**murC – UDP-N-acetylmuramate--L-alanine ligase, Enterococcus faecalis**

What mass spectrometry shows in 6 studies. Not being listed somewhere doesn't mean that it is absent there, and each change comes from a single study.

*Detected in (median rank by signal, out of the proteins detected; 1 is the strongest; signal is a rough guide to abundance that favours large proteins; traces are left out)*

  cultured cells: rank 200 of 1700 (3 studies, 97 to 1000)
  biofilm (Proteus mirabilis with Enterococcus faecalis): rank 780 of 5000 (1 study)

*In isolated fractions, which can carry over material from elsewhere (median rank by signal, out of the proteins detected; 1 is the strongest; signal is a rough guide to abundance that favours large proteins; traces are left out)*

  cultured cells, soluble fraction: rank 280 of 1500 (1 study)

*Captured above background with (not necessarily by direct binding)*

  probe A-PM-P1 50 µM vs DMSO, in probe-labelled Enterococcus faecalis V583 cells, avidin pull-down: 2.9x (n=3)